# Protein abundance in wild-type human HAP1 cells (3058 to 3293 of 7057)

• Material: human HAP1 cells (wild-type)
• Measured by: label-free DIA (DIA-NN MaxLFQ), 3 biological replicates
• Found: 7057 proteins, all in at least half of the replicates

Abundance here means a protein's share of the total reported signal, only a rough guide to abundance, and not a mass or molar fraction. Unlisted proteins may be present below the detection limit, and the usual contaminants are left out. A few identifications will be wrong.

| gene name | accession | name | abundance (ppm) |
| --- | --- | --- | --- |
| PKLR | P30613 | Pyruvate kinase PKLR | 34 |
| MLF2 | Q15773 | Myeloid leukemia factor 2 | 34 |
| SETD1A | O15047 | Histone-lysine N-methyltransferase SETD1A | 34 |
| ANKRD46 | Q86W74 | Ankyrin repeat domain-containing protein 46 | 34 |
| TUBGCP4 | Q9UGJ1 | Gamma-tubulin complex component 4 | 34 |
| SELENOI | Q9C0D9 | Ethanolaminephosphotransferase 1 | 34 |
| AGPAT2 | O15120 | 1-acyl-sn-glycerol-3-phosphate acyltransferase beta | 34 |
| STXBP3 | O00186 | Syntaxin-binding protein 3 | 34 |
| EIF2B1 | Q14232 | Translation initiation factor eIF2B subunit alpha | 34 |
| RAB5B | P61020 | Ras-related protein Rab-5B | 34 |
| UBR7 | Q8N806 | Putative E3 ubiquitin-protein ligase UBR7 | 34 |
| MT-ND5 | P03915 | NADH-ubiquinone oxidoreductase chain 5 | 34 |
| YIPF5 | Q969M3 | Protein YIPF5 | 34 |
| MAPKAPK5 | Q8IW41 | MAP kinase-activated protein kinase 5 | 34 |
| SEC23B | Q15437 | Protein transport protein Sec23B | 34 |
| TOMM20 | Q15388 | Mitochondrial import receptor subunit TOM20 homolog | 34 |
| VPS45 | Q9NRW7 | Vacuolar protein sorting-associated protein 45 | 34 |
| NSMCE1 | Q8WV22 | Non-structural maintenance of chromosomes element 1 homolog | 34 |
| INTS1 | Q8N201 | Integrator complex subunit 1 | 34 |
| CDK2AP1 | O14519 | Cyclin-dependent kinase 2-associated protein 1 | 34 |
| GUK1 | Q16774 | Guanylate kinase | 34 |
| ATP6V0A2 | Q9Y487 | V-type proton ATPase 116 kDa subunit a 2 | 34 |
| NDUFA7 | O95182 | NADH dehydrogenase [ubiquinone] 1 alpha subcomplex subunit 7 | 34 |
| INTS5 | Q6P9B9 | Integrator complex subunit 5 | 34 |
| NXT1 | Q9UKK6 | NTF2-related export protein 1 | 34 |
| STAT3 | P40763 | Signal transducer and activator of transcription 3 | 34 |
| XPO4 | Q9C0E2 | Exportin-4 | 34 |
| USP19 | O94966 | Ubiquitin carboxyl-terminal hydrolase 19 | 34 |
| FGFR2 | P21802 | Fibroblast growth factor receptor 2 | 34 |
| RIOK1 | Q9BRS2 | Serine/threonine-protein kinase RIO1 | 34 |
| DNAJB4 | Q9UDY4 | DnaJ homolog subfamily B member 4 | 34 |
| NCDN | Q9UBB6 | Neurochondrin | 34 |
| ROBO1 | Q9Y6N7 | Roundabout homolog 1 | 34 |
| RSF1 | Q96T23 | Remodeling and spacing factor 1 | 34 |
| CHD7 | Q9P2D1 | Chromodomain-helicase-DNA-binding protein 7 | 34 |
| TEAD1 | P28347 | Transcriptional enhancer factor TEF-1 | 34 |
| CCDC9 | Q9Y3X0 | Coiled-coil domain-containing protein 9 | 34 |
| PRODH | O43272 | Proline dehydrogenase 1, mitochondrial | 34 |
| CTCF | P49711 | Transcriptional repressor CTCF | 34 |
| EHMT2 | Q96KQ7 | Histone-lysine N-methyltransferase EHMT2 | 34 |
| CD2AP | Q9Y5K6 | CD2-associated protein | 34 |
| TAF7 | Q15545 | Transcription initiation factor TFIID subunit 7 | 34 |
| RAD23A | P54725 | UV excision repair protein RAD23 homolog A | 34 |
| EP400 | Q96L91 | E1A-binding protein p400 | 34 |
| GINS1 | Q14691 | DNA replication complex GINS protein PSF1 | 34 |
| COL14A1 | Q05707 | Collagen alpha-1(XIV) chain | 33 |
| FMR1 | Q06787 | Fragile X messenger ribonucleoprotein 1 | 33 |
| MGRN1 | O60291 | E3 ubiquitin-protein ligase MGRN1 | 33 |
| STXBP1 | P61764 | Syntaxin-binding protein 1 | 33 |
| AGRN | O00468 | Agrin | 33 |
| RAB3GAP1 | Q15042 | Rab3 GTPase-activating protein catalytic subunit | 33 |
| ATP5IF1 | Q9UII2 | ATPase inhibitor, mitochondrial | 33 |
| ANAPC5 | Q9UJX4 | Anaphase-promoting complex subunit 5 | 33 |
| NKAP | Q8N5F7 | NF-kappa-B-activating protein | 33 |
| H2BK1/H2BC17/H2BC3/… | A0A2R8Y619 | Histone H2B type 2-K1 | 33 |
| ZFP91 | Q96JP5 | E3 ubiquitin-protein ligase ZFP91 | 33 |
| ARRB2 | P32121 | Beta-arrestin-2 | 33 |
| RBM26 | Q5T8P6 | RNA-binding protein 26 | 33 |
| AKAP1 | Q92667 | A-kinase anchor protein 1, mitochondrial | 33 |
| TWSG1 | Q9GZX9 | Twisted gastrulation protein homolog 1 | 33 |
| WDFY1 | Q8IWB7 | WD repeat and FYVE domain-containing protein 1 | 33 |
| RAP2C | Q9Y3L5 | Ras-related protein Rap-2c | 33 |
| BUD13 | Q9BRD0 | BUD13 homolog | 33 |
| ABHD12 | Q8N2K0 | Lysophosphatidylserine lipase ABHD12 | 33 |
| NSD2 | O96028 | Histone-lysine N-methyltransferase NSD2 | 33 |
| BDH2 | Q9BUT1 | Dehydrogenase/reductase SDR family member 6 | 33 |
| SELENOH | Q8IZQ5 | Selenoprotein H | 33 |
| COG1 | Q8WTW3 | Conserved oligomeric Golgi complex subunit 1 | 33 |
| NUDT8 | Q8WV74 | Mitochondrial coenzyme A diphosphatase NUDT8 | 33 |
| TMEM126B | Q8IUX1 | Complex I assembly factor TMEM126B, mitochondrial | 33 |
| NIBAN2 | Q96TA1 | Protein Niban 2 | 33 |
| SUGP1 | Q8IWZ8 | SURP and G-patch domain-containing protein 1 | 33 |
| PIP4K2B | P78356 | Phosphatidylinositol 5-phosphate 4-kinase type-2 beta | 33 |
| DNAJC9 | Q8WXX5 | DnaJ homolog subfamily C member 9 | 33 |
| VPS16 | Q9H269 | Vacuolar protein sorting-associated protein 16 homolog | 33 |
| ZNF24 | P17028 | Zinc finger protein 24 | 33 |
| TBCE | Q15813 | Tubulin-specific chaperone E | 33 |
| ZNF280C | Q8ND82 | Zinc finger protein 280C | 33 |
| MED12 | Q93074 | Mediator of RNA polymerase II transcription subunit 12 | 33 |
| PRKCD | Q05655 | Protein kinase C delta type | 33 |
| TNFRSF10B | O14763 | Tumor necrosis factor receptor superfamily member 10B | 33 |
| TIMMDC1 | Q9NPL8 | Complex I assembly factor TIMMDC1, mitochondrial | 33 |
| LRRC8C | Q8TDW0 | Volume-regulated anion channel subunit LRRC8C | 33 |
| NFS1 | Q9Y697 | Cysteine desulfurase | 33 |
| COL2A1 | P02458 | Collagen alpha-1(II) chain | 33 |
| THYN1 | Q9P016 | Thymocyte nuclear protein 1 | 33 |
| SLC30A9 | Q6PML9 | Proton-coupled zinc antiporter SLC30A9, mitochondrial | 33 |
| VPS26C | O14972 | Vacuolar protein sorting-associated protein 26C | 33 |
| RTN4IP1 | Q8WWV3 | NAD(P)H oxidoreductase RTN4IP1, mitochondrial | 33 |
| MCM3AP | O60318 | Germinal-center associated nuclear protein | 33 |
| MYO5B | Q9ULV0 | Unconventional myosin-Vb | 33 |
| ZMAT2 | Q96NC0 | Zinc finger matrin-type protein 2 | 33 |
| CANT1 | Q8WVQ1 | Soluble calcium-activated nucleotidase 1 | 33 |
| DCAF1 | Q9Y4B6 | DDB1- and CUL4-associated factor 1 | 33 |
| ORC2 | Q13416 | Origin recognition complex subunit 2 | 33 |
| PRTFDC1 | Q9NRG1 | Phosphoribosyltransferase domain-containing protein 1 | 33 |
| NRBP1 | Q9UHY1 | Nuclear receptor-binding protein | 33 |
| ARL1 | P40616 | ADP-ribosylation factor-like protein 1 | 33 |
| RLIM | Q9NVW2 | E3 ubiquitin-protein ligase RLIM | 33 |
| EHD1 | Q9H4M9 | EH domain-containing protein 1 | 33 |
| FBXO2 | Q9UK22 | F-box only protein 2 | 33 |
| KIF20B | Q96Q89 | Kinesin-like protein KIF20B | 33 |
| EXOC1 | Q9NV70 | Exocyst complex component 1 | 33 |
| LRCH1 | Q9Y2L9 | Leucine-rich repeat and calponin homology domain-containing protein 1 | 33 |
| SCARF2 | Q96GP6 | Scavenger receptor class F member 2 | 33 |
| RTL8A | Q9BWD3 | Retrotransposon Gag-like protein 8A | 33 |
| MRM3 | Q9HC36 | rRNA methyltransferase 3, mitochondrial | 33 |
| KRAS | P01116 | GTPase KRas | 33 |
| RAB3GAP2 | Q9H2M9 | Rab3 GTPase-activating protein non-catalytic subunit | 33 |
| CASK | O14936 | Peripheral plasma membrane protein CASK | 33 |
| GTF2E1 | P29083 | General transcription factor IIE subunit 1 | 33 |
| POP7 | O75817 | Ribonuclease P protein subunit p20 | 33 |
| DLGAP5 | Q15398 | Disks large-associated protein 5 | 33 |
| ITGA4 | P13612 | Integrin alpha-4 | 33 |
| GLT8D1 | Q68CQ7 | Glycosyltransferase 8 domain-containing protein 1 | 33 |
| PHF8 | Q9UPP1 | Histone lysine demethylase PHF8 | 32 |
| CC2D1A | Q6P1N0 | Coiled-coil and C2 domain-containing protein 1A | 32 |
| GEMIN7 | Q9H840 | Gem-associated protein 7 | 32 |
| MORF4L1 | Q9UBU8 | Mortality factor 4-like protein 1 | 32 |
| ARPC1B | O15143 | Actin-related protein 2/3 complex subunit 1B | 32 |
| TMUB1 | Q9BVT8 | Transmembrane and ubiquitin-like domain-containing protein 1 | 32 |
| PRPF38B | Q5VTL8 | Pre-mRNA-splicing factor 38B | 32 |
| INTS10 | Q9NVR2 | Integrator complex subunit 10 | 32 |
| PHF3 | Q92576 | PHD finger protein 3 | 32 |
| GALK1 | P51570 | Galactokinase | 32 |
| NDUFB1 | O75438 | NADH dehydrogenase [ubiquinone] 1 beta subcomplex subunit 1 | 32 |
| ANXA4 | P09525 | Annexin A4 | 32 |
| AAR2 | Q9Y312 | Protein AAR2 homolog | 32 |
| STX8 | Q9UNK0 | Syntaxin-8 | 32 |
| EIF2B4 | Q9UI10 | Translation initiation factor eIF2B subunit delta | 32 |
| PTPRA | P18433 | Receptor-type tyrosine-protein phosphatase alpha | 32 |
| LMO7 | Q8WWI1 | LIM domain only protein 7 | 32 |
| CAST | P20810 | Calpastatin | 32 |
| PRKACA/PRKACB | P17612 | cAMP-dependent protein kinase catalytic subunit alpha | 32 |
| GNPNAT1 | Q96EK6 | Glucosamine 6-phosphate N-acetyltransferase | 32 |
| UBTD2 | Q8WUN7 | Ubiquitin domain-containing protein 2 | 32 |
| CHML | P26374 | Rab proteins geranylgeranyltransferase component A 2 | 32 |
| ACADS | P16219 | Short-chain specific acyl-CoA dehydrogenase, mitochondrial | 32 |
| RBMXL1 | Q96E39 | RNA binding motif protein, X-linked-like-1 | 32 |
| PAK4 | O96013 | Serine/threonine-protein kinase PAK 4 | 32 |
| PPP2R1B | P30154 | Serine/threonine-protein phosphatase 2A 65 kDa regulatory subunit A beta isoform | 32 |
| NME3 | Q13232 | Nucleoside diphosphate kinase 3 | 32 |
| RPP30 | P78346 | Ribonuclease P protein subunit p30 | 32 |
| RPS6KA1 | Q15418 | Ribosomal protein S6 kinase alpha-1 | 32 |
| YEATS2 | Q9ULM3 | YEATS domain-containing protein 2 | 32 |
| OPA3 | Q9H6K4 | Optic atrophy 3 protein | 32 |
| TPM2 | P07951 | Tropomyosin beta chain | 32 |
| KAT7 | O95251 | Histone acetyltransferase KAT7 | 32 |
| TMEM167A | Q8TBQ9 | Protein kish-A | 32 |
| MGME1 | Q9BQP7 | Mitochondrial genome maintenance exonuclease 1 | 32 |
| PDCD2L | Q9BRP1 | Programmed cell death protein 2-like | 32 |
| KNOP1 | Q1ED39 | Lysine-rich nucleolar protein 1 | 32 |
| DHFR | P00374 | Dihydrofolate reductase | 32 |
| FERMT1 | Q9BQL6 | Fermitin family homolog 1 | 32 |
| TASOR2 | Q5VWN6 | Protein TASOR 2 | 32 |
| DAXX | Q9UER7 | Death domain-associated protein 6 | 32 |
| RANBP3 | Q9H6Z4 | Ran-binding protein 3 | 32 |
| NSMCE4A | Q9NXX6 | Non-structural maintenance of chromosomes element 4 homolog A | 32 |
| APPL1 | Q9UKG1 | DCC-interacting protein 13-alpha | 32 |
| CIZ1 | Q9ULV3 | Cip1-interacting zinc finger protein | 32 |
| CLN5 | O75503 | Bis(monoacylglycero)phosphate synthase CLN5 | 32 |
| RHEB | Q15382 | GTP-binding protein Rheb | 32 |
| LRRC8D | Q7L1W4 | Volume-regulated anion channel subunit LRRC8D | 32 |
| RPP38 | P78345 | Ribonuclease P protein subunit p38 | 32 |
| POLG2 | Q9UHN1 | DNA polymerase subunit gamma-2 | 32 |
| EXOG | Q9Y2C4 | Nuclease EXOG, mitochondrial | 32 |
| MED4 | Q9NPJ6 | Mediator of RNA polymerase II transcription subunit 4 | 32 |
| TBC1D15 | Q8TC07 | TBC1 domain family member 15 | 32 |
| RETREG3 | Q86VR2 | Reticulophagy regulator 3 | 31 |
| TTC19 | Q6DKK2 | Tetratricopeptide repeat protein 19, mitochondrial | 31 |
| SREBF2 | Q12772 | Sterol regulatory element-binding protein 2 | 31 |
| UTP23 | Q9BRU9 | rRNA-processing protein UTP23 homolog | 31 |
| GPD1L | Q8N335 | Glycerol-3-phosphate dehydrogenase 1-like protein | 31 |
| ABRACL | Q9P1F3 | Costars family protein ABRACL | 31 |
| POMK | Q9H5K3 | Protein O-mannose kinase | 31 |
| TCTN3 | Q6NUS6 | Tectonic-3 | 31 |
| LSM14A | Q8ND56 | Protein LSM14 homolog A | 31 |
| COA7 | Q96BR5 | Cytochrome c oxidase assembly factor 7 | 31 |
| PRKAA1 | Q13131 | 5'-AMP-activated protein kinase catalytic subunit alpha-1 | 31 |
| TOE1 | Q96GM8 | Target of EGR1 protein 1 | 31 |
| ELP1 | O95163 | Elongator complex protein 1 | 31 |
| LMTK2 | Q8IWU2 | Serine/threonine-protein kinase LMTK2 | 31 |
| HINT1 | P49773 | Adenosine 5'-monophosphoramidase HINT1 | 31 |
| ARAP1 | Q96P48 | Arf-GAP with Rho-GAP domain, ANK repeat and PH domain-containing protein 1 | 31 |
| WASL | O00401 | Actin nucleation-promoting factor WASL | 31 |
| CSRP1 | P21291 | Cysteine and glycine-rich protein 1 | 31 |
| BIRC5 | O15392 | Baculoviral IAP repeat-containing protein 5 | 31 |
| TMEM14C | Q9P0S9 | Transmembrane protein 14C | 31 |
| BRAT1 | Q6PJG6 | Integrator complex assembly factor BRAT1 | 31 |
| BAIAP2 | Q9UQB8 | BAR/IMD domain-containing adapter protein 2 | 31 |
| MBD1 | Q9UIS9 | Methyl-CpG-binding domain protein 1 | 31 |
| ZDHHC5 | Q9C0B5 | Palmitoyltransferase ZDHHC5 | 31 |
| NUDT3 | O95989 | Diphosphoinositol polyphosphate phosphohydrolase 1 | 31 |
| TARBP2 | Q15633 | RISC-loading complex subunit TARBP2 | 31 |
| PTPRS | Q13332 | Receptor-type tyrosine-protein phosphatase S | 31 |
| SCYL1 | Q96KG9 | N-terminal kinase-like protein | 31 |
| NDUFAF5 | Q5TEU4 | Arginine-hydroxylase NDUFAF5, mitochondrial | 31 |
| NCAPD3 | P42695 | Condensin-2 complex subunit D3 | 31 |
| OSGEPL1 | Q9H4B0 | tRNA N6-adenosine threonylcarbamoyltransferase, mitochondrial | 31 |
| PDCD2 | Q16342 | Programmed cell death protein 2 | 31 |
| SLFN11 | Q7Z7L1 | Schlafen family member 11 | 31 |
| HSPA13 | P48723 | Heat shock 70 kDa protein 13 | 31 |
| POFUT2 | Q9Y2G5 | GDP-fucose protein O-fucosyltransferase 2 | 31 |
| FASTKD3 | Q14CZ7 | FAST kinase domain-containing protein 3, mitochondrial | 31 |
| MAP7D3 | Q8IWC1 | MAP7 domain-containing protein 3 | 31 |
| PLXNA3/PLXNA1 | P51805 | Plexin-A3 | 31 |
| MRPS33 | Q9Y291 | Small ribosomal subunit protein mS33 | 31 |
| RSL24D1 | Q9UHA3 | Probable ribosome biogenesis protein RLP24 | 31 |
| KIRREL1 | Q96J84 | Kin of IRRE-like protein 1 | 31 |
| ARMC8 | Q8IUR7 | Armadillo repeat-containing protein 8 | 31 |
| NANS | Q9NR45 | N-acetylneuraminate-9-phosphate synthase | 31 |
| CLN6 | Q9NWW5 | Ceroid-lipofuscinosis neuronal protein 6 | 31 |
| GOLGB1 | Q14789 | Golgin subfamily B member 1 | 31 |
| NEO1 | Q92859 | Neogenin | 31 |
| DPH5 | Q9H2P9 | Diphthine methyl ester synthase | 31 |
| LGALSL | Q3ZCW2 | Galectin-related protein | 31 |
| CENPH | Q9H3R5 | Centromere protein H | 31 |
| RIC8A | Q9NPQ8 | Chaperone Ric-8A | 31 |
| LONP2 | Q86WA8 | Lon protease homolog 2, peroxisomal | 31 |
| NCBP2AS2 | Q69YL0 | Protein NCBP2AS2 | 31 |
| TMEM245 | Q9H330 | Transmembrane protein 245 | 31 |
| C9orf78 | Q9NZ63 | Splicing factor C9orf78 | 31 |
| RNF13 | O43567 | E3 ubiquitin-protein ligase RNF13 | 31 |
| DVL2 | O14641 | Segment polarity protein dishevelled homolog DVL-2 | 31 |
| PPP1R18 | Q6NYC8 | Phostensin | 31 |
| RABGGTB | P53611 | Geranylgeranyl transferase type-2 subunit beta | 31 |
| SLK | Q9H2G2 | STE20-like serine/threonine-protein kinase | 31 |
| BRD3 | Q15059 | Bromodomain-containing protein 3 | 31 |
| KIFC1 | Q9BW19 | Kinesin-like protein KIFC1 | 31 |
| CDC42EP4 | Q9H3Q1 | Cdc42 effector protein 4 | 31 |
| MED24 | O75448 | Mediator of RNA polymerase II transcription subunit 24 | 31 |
| FNBP4 | Q8N3X1 | Formin-binding protein 4 | 31 |
| MTIF2 | P46199 | Translation initiation factor IF-2, mitochondrial | 31 |
| BTF3L4 | Q96K17 | Transcription factor BTF3 homolog 4 | 31 |
| NR2F6 | P10588 | Nuclear receptor subfamily 2 group F member 6 | 31 |
| ASPSCR1 | Q9BZE9 | Tether containing UBX domain for GLUT4 | 31 |